Title: Mus musculus Gad1 Glutamate decarboxylase 1

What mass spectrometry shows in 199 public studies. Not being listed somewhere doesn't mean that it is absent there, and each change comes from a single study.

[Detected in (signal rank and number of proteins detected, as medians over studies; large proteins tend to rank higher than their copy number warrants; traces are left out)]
- cultured hippocampal neurons: no. 440 of 4400 (1 study)
- olfactory bulb: no. 410 of 3600 (3 studies, 310 to 470)
- thalamus: no. 520 of 5200 (2 studies, 490 to 550)
- primary neurons: no. 780 of 9200 (1 study)
- hypothalamus: no. 560 of 3900 (9 studies, middle half 370 to 730)
- midbrain: no. 650 of 5100 (1 study)
- ventral tegmental area: no. 530 of 3200 (1 study)
- prefrontal cortex: no. 820 of 5600 (4 studies, 390 to 1200)
- striatum: no. 780 of 4900 (10 studies, middle half 680 to 850)
- hippocampal neurons: no. 990 of 7300 (2 studies, 810 to 1200)
- medial forebrain bundle: no. 450 of 1500 (1 study)
- ventral mesencephalon: no. 460 of 1500 (1 study)
- mixed forebrain culture: no. 700 of 3300 (1 study)
- frontal cortex: no. 800 of 4200 (3 studies, 740 to 1200)
- brain: no. 830 of 4400 (46 studies, middle half 660 to 1200)
- nucleus accumbens: no. 530 of 1700 (4 studies, 370 to 750)
- hippocampus: no. 880 of 4200 (43 studies, middle half 730 to 1200)
- cerebellum: no. 820 of 3600 (11 studies, middle half 750 to 1100)
- brainstem: no. 980 of 5000 (2 studies, 820 to 1100)
- cerebral cortex: no. 990 of 4800 (14 studies, middle half 690 to 1300)
- hippocampal CA pyramidal cell layer: no. 880 of 3800 (1 study)
- corpus callosum: no. 1100 of 5100 (2 studies, 920 to 1300)
- caudate putamen: no. 580 of 1500 (1 study)
- neural retina: no. 1200 of 6200 (2 studies)
- forebrain: no. 1100 of 4700 (2 studies, 840 to 1300)
- circle of Willis: no. 1000 of 4000 (1 study)
- suprachiasmatic nucleus: no. 660 of 1500 (1 study)
- Purkinje cells: no. 900 of 2600 (1 study)
- spinal cord: no. 1000 of 3300 (5 studies, 650 to 1500)
- dentate gyrus granule cell layer: no. 1200 of 3700 (1 study)
- motor cortex: no. 880 of 2100 (1 study)
- dentate gyrus: no. 1400 of 4700 (1 study)
- retina: no. 1400 of 4400 (13 studies, middle half 1100 to 1400)
- cortex: no. 1100 of 2500 (5 studies, 420 to 1300)
- medial prefrontal cortex: no. 1100 of 2400 (1 study)
- cortical neurons: no. 2000 of 5500 (6 studies, 1000 to 3200)
- hippocampal graft (Homo sapiens with Mus musculus): no. 2800 of 7600 (1 study)
- cortico-hippocampal neurons: no. 2000 of 3800 (1 study)
- forebrain excitatory neurons: no. 2700 of 4700 (1 study)
- pancreatic islets: no. 3900 of 8400 (3 studies, 3700 to 3900)
- cortical neurons (Mus musculus with West Nile virus): no. 3100 of 4800 (1 study)
- astrocytes: no. 4200 of 6200 (1 study)
- dorsal root ganglion: no. 4600 of 6600 (2 studies, 3700 to 5400)

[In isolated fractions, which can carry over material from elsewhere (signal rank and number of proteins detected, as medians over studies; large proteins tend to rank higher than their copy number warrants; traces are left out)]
- hippocampus, cytosol: no. 700 of 7800 (1 study)
- brain, synaptosomes: no. 390 of 1800 (1 study)
- brain, mitochondria: no. 510 of 3100 (1 study)
- hippocampus, FACS-sorted mossy fiber synaptosomes: no. 470 of 2400 (1 study)
- cerebral cortex, cytosol: no. 880 of 8200 (1 study)
- inferior colliculus, synaptosome-enriched P2 fraction: no. 670 of 4700 (1 study)
- brain, synaptic vesicles: no. 580 of 3100 (1 study)
- cerebral cortex, synaptosomes: no. 840 of 6400 (2 studies, 800 to 890)
- synaptosomes: no. 590 of 3000 (1 study)
- striatum, synaptic membranes: no. 590 of 3000 (1 study)
- striatum, synaptosomes: no. 1000 of 7800 (1 study)
- cerebellum, synaptic membranes: no. 660 of 3000 (1 study)
- hippocampus, synaptosomes: no. 870 of 5000 (3 studies, 700 to 990)
- cerebral cortex, synaptoneurosomes: no. 1100 of 8600 (1 study)
- prefrontal cortex, synaptic membranes: no. 710 of 3100 (1 study)
- hippocampus, synaptic membranes: no. 690 of 2900 (1 study)
- cortical neuron neurites, neurites: no. 880 of 4500 (1 study)
- hippocampus, P2 membrane fraction: no. 710 of 2900 (1 study)
- brain, membranes: no. 1000 of 3900 (3 studies, 970 to 1000)
- brain, synaptoneurosomes: no. 1100 of 4300 (1 study)
- cortical neuron soma, soma: no. 1200 of 5800 (1 study)
- retina, membranes: no. 1200 of 4200 (1 study)
- brain and spinal cord, myelin: no. 1300 of 4400 (1 study)

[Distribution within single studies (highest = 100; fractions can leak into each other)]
- brain 100, kidney 13, liver 8
- brain 100, liver 13, kidney 12
- brain 100
- dorsal spinal cord 100, paw skin 8, dorsal root ganglion 4, sciatic nerve 4

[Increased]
- 4 weeks vs 1 week of age — brain of C57BL/6J mice — 2.9x (n=9)

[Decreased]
- type 2 diabetes (DMSO vehicle) vs healthy control — hippocampus of adult mice — 1.5x (n=4)

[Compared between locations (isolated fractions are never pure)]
- brain capillary fraction vs whole brain lysate — Mus musculus — quantified only in whole brain (n=4)
- isolated brain endothelial cells vs full brain tissue — Mus musculus — 1100x lower (n=4)
- dorsal spinal cord vs dorsal root ganglia — Mus musculus — 21x higher (n=6)
- kidney vs brain — Mus musculus — 7.5x lower (n=2)
- kidney vs brain — Mus musculus — 8.5x lower (n=2)
- liver vs brain — Mus musculus — 12x lower (n=2)
- liver vs brain — Mus musculus — 7.5x lower (n=2)

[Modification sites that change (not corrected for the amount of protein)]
- S55 phosphorylation (P48318): high KCl (56 mM, 5 min) vs low KCl (5.6 mM, 5 min) — cultured hippocampal neurons from mouse embryos (DIV21) — 1.5x higher (n=4)
- S77 phosphorylation (P48318): high KCl (56 mM, 5 min) vs low KCl (5.6 mM, 5 min) — cultured hippocampal neurons from mouse embryos (DIV21) — 1.5x higher (n=4)
- S81 phosphorylation (P48318): high KCl (56 mM, 5 min) vs low KCl (5.6 mM, 5 min) — cultured hippocampal neurons from mouse embryos (DIV21) — 1.7x higher (n=4)